== 40S ribosomal protein S15a (RPS15A), Equus caballus [F7BLU1] ==

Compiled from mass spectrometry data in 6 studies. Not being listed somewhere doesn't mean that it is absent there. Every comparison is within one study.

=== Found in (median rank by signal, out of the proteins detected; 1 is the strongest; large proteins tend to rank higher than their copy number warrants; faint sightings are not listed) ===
- endometrium; #230 of 2000 (1 study)
- articular cartilage; #540 of 3000 (1 study)
- left ventricle; #1100 of 4500 (1 study)
- deep digital flexor tendon; #1100 of 3900 (1 study)
- right atrium; #1200 of 4800 (1 study)
- right ventricle; #1200 of 4600 (1 study)
- left atrium; #1100 of 3500 (2 studies, 970 to 1200)
- dental pulp; #560 of 880 (1 study)
- common digital extensor tendon; #1200 of 3800 (1 study)
- superficial digital flexor tendon; #1400 of 4600 (1 study)